Title: Drosophila melanogaster GH04692p (CG13013)

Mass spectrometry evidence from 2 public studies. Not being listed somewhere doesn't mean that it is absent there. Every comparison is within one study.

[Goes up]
- salm knockdown vs wild type [indirect flight muscles of adult Drosophila melanogaster]: 5-fold (n=2)

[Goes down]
- heterozygous atg2 mutation vs mtDNA mutator alone [whole third instar Drosophila melanogaster larvae]: 1.8-fold (n=4)
- heterozygous dilp1 mutation vs mtDNA mutator alone [whole third instar Drosophila melanogaster larvae]: 2.2-fold (n=4)